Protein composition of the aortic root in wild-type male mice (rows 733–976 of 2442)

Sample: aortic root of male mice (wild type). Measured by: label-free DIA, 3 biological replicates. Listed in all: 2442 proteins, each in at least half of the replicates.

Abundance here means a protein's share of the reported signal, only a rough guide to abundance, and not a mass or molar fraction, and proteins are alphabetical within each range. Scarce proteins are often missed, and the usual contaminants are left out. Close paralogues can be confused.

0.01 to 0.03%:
Acly [Q91V92]
Acp1 [Q9D358]
Acss1 [Q99NB1]
Adcy5 [P84309]
Add1 [Q9QYC0]
Aimp2 [Q8R010]
Aip [O08915]
Ak3 [Q9WTP7]
Akr1a1 [Q9JII6]
Aldh1a1 [P24549]
Aldh1b1 [Q9CZS1]
Anp32a [O35381]
Ap2a2 [P17427]
Apoo [Q9DCZ4]
Apool [Q78IK4]
Aprt [P08030]
Aqp1 [Q02013]
Arcn1 [Q5XJY5]
Arf6 [P62331]
Arpc1b [Q9WV32]
Atp6v1a [P50516]
Blmh [Q8R016]
Bphl [Q8R164]
Capg [P24452]
Cast [P51125]
Ccn2 [P29268]
Cct2 [P80314]
Cdc37 [Q61081]
Cdh2 [P15116]
Cept1 [Q8BGS7]
Ces1f/Ces1c/Ces1e/… [Q91WU0]
Cfl2 [P45591]
Col12a1 [Q60847]
Col1a2 [Q01149]
Comp [Q9R0G6]
Comt [O88587]
Copb1 [Q9JIF7]
Coq5 [Q9CXI0]
Cpne3 [Q8BT60]
Crip1 [P63254]
Crk [Q64010]
Csrp3 [P50462]
Ctsb [P10605]
Dazap1 [Q9JII5]
Dbi [P31786]
Dctn1 [O08788]
Ddx1 [Q91VR5]
Ddx6 [P54823]
Dhx9 [O70133]
Dmpk [P54265]
Dnaja2 [Q9QYJ0]
Dnm1l [Q8K1M6]
Ech1 [O35459]
Eef1a2 [P62631]
Eif2s3y/Eif2s3x [Q9Z0N2]
Eif4a1 [P60843]
Eif4a3 [Q91VC3]
Eif4h [Q9WUK2]
Elavl1 [P70372]
Emilin1 [Q99K41]
Enah [Q03173]
Eprs1 [Q8CGC7]
Erp29 [P57759]
Erp44 [Q9D1Q6]
Etfdh [Q921G7]
Ethe1 [Q9DCM0]
Fabp3 [P11404]
Fabp4 [P04117]
Fah [P35505]
Fam162a [Q9D6U8]
Fbl [P35550]
Fbln1 [Q08879]
Fbn1 [Q61554]
Fbxo30 [Q8BJL1]
Fermt3 [Q8K1B8]
Fhl3 [Q9R059]
Fis1 [Q9CQ92]
Fkbp2 [P45878]
Flii [Q9JJ28]
Flot1 [O08917]
Flot2 [Q60634]
Fmo1 [P50285]
G6pdx/G6pd2 [Q00612]
Gk/Gk2 [Q64516]
Glg1 [Q61543]
Gnai3 [Q9DC51]
Gng12 [Q9DAS9]
Got1 [P05201]
Gtpbp1 [O08582]
Hapln1 [Q9QUP5]
Hdgf [P51859]
Hdgfl3/Hdgfl2 [Q9JMG7]
Hnrnpa0 [Q9CX86]
Hnrnpf [Q9Z2X1]
Hnrnph2 [P70333]
Hsd17b12 [O70503]
Hspa1a [Q61696]
Iars2 [Q8BIJ6]
Ighg/Ighg2a [P01863]
Ighg2b [P01867]
Ilf2 [Q9CXY6]
Itga1 [Q3V3R4]
Itga7 [Q61738]
Itgb3 [O54890]
Itih1 [Q61702]
Lman1 [Q9D0F3]
Lnpep [Q8C129]
Lrrfip1 [Q3UZ39]
Lta4h [P24527]
Magoh/Magohb [P61327]
Mapk3 [Q63844]
Mapre1 [Q61166]
Mgp [P19788]
Mgst1 [Q91VS7]
Mical2 [Q8BML1]
Mtarc2 [Q922Q1]
Mtnd1 [P03888]
Mtnd5 [P03921]
Mvp [Q9EQK5]
Myh8 [P13542]
Myom1 [Q62234]
Nap1l1 [P28656]
Nap1l4 [Q78ZA7]
Ndufa6 [Q9CQZ5]
Ndufb9 [Q9CQJ8]
Nebl [Q0II04]
Nedd4l [Q8CFI0]
Nexn [Q7TPW1]
Nipsnap2 [O55126]
Nme2 [Q01768]
Nsf [P46460]
Ntn1 [O09118]
Ntn4 [Q9JI33]
Ola1 [Q9CZ30]
Osbpl3 [Q9DBS9]
Ostf1 [Q62422]
Pabpc1 [P29341]
Pacsin2 [Q9WVE8]
Pcmt1 [P23506]
Pcyox1l [Q8C7K6]
Pdcd6 [P12815]
Pdcd6ip [Q9WU78]
Pdlim4 [P70271]
Pecam1 [Q08481]
Pgrmc2 [Q80UU9]
Ppp1r12c [Q3UMT1]
Ppp2r2a [Q6P1F6]
Prdx6 [O08709]
Prkaca [P05132]
Prkar2a [P12367]
Prmt1 [Q9JIF0]
Prph [P15331]
Psma5 [Q9Z2U1]
Psma6 [Q9QUM9]
Psmb1 [O09061]
Psmb3 [Q9R1P1]
Psmc1 [P62192]
Psmd1 [Q3TXS7]
Psmd11 [Q8BG32]
Psmd2 [Q8VDM4]
Psmd6 [Q99JI4]
Ptgr3 [Q8BGC4]
Ptpa [P58389]
Puf60 [Q3UEB3]
Qars1 [Q8BML9]
Rab21 [P35282]
Rab5c [P35278]
Rap1b [Q99JI6]
Rbbp9 [O88851]
Rbpms [Q9WVB0]
Rhoa [Q9QUI0]
Rhob/Rhoc/Rhoa [P62746]
Rnase4 [Q9JJH1]
Rnh1 [Q91VI7]
Rpl18a [P62717]
Rpl22 [P67984]
Rpl6 [P47911]
Rplp2 [P99027]
Rps25 [P62852]
Rps26 [P62855]
Rps27/Rps27l [Q6ZWU9]
Rps5 [P97461]
Rtcb [Q99LF4]
Ryr2 [E9Q401]
S100a10 [P08207]
Sars1 [P26638]
Sdcbp [O08992]
Sdhc [Q9CZB0]
Sec11a [Q9R0P6]
Sec31a [Q3UPL0]
Septin8 [Q8CHH9]
Sf1 [Q64213]
Sfrp1 [Q8C4U3]
Sfxn1 [Q99JR1]
Sgce [O70258]
Slc1a5 [P51912]
Slc25a31 [Q3V132]
Slc29a1 [Q9JIM1]
Slit3 [Q9WVB4]
Snrpd2 [P62317]
Snx9 [Q91VH2]
Sparc [P07214]
Sparcl1 [P70663]
Spcs2 [Q9CYN2]
Specc1 [Q5SXY1]
Srsf1 [Q6PDM2]
Ssr1 [Q9CY50]
Stim1 [P70302]
Stk26/Stk24 [Q99JT2]
Stom [P54116]
Stt3a [P46978]
Stx12 [Q9ER00]
Surf4 [Q64310]
Tcp1 [P11983]
Tecr [Q9CY27]
Thbs1 [P35441]
Thbs4 [Q9Z1T2]
Thsd4 [Q3UTY6]
Tm9sf3 [Q9ET30]
Tmem109 [Q3UBX0]
Tmem14c [Q9CQN6]
Tmem33 [Q9CR67]
Tmem38b [Q9DAV9]
Tmod1 [P49813]
Tmx1 [Q8VBT0]
Tnn [Q80Z71]
Tpm4 [Q6IRU2]
Tppp3 [Q9CRB6]
Tpt1 [P63028]
Tra2b [P62996]
Trim28 [Q62318]
Tspan9 [Q8BJU2]
Tubb6 [Q922F4]
Txnl1 [Q8CDN6]
Uba2 [Q9Z1F9]
Ube2d2/Ube2d3 [P62838]
Uchl1 [Q9R0P9]
Ufd1 [P70362]
Uso1 [Q9Z1Z0]
Vamp3/Vamp2 [P63024]
Vars1 [Q9Z1Q9]
Vps35 [Q9EQH3]
Xirp1 [O70373]
Ywhag [P61982]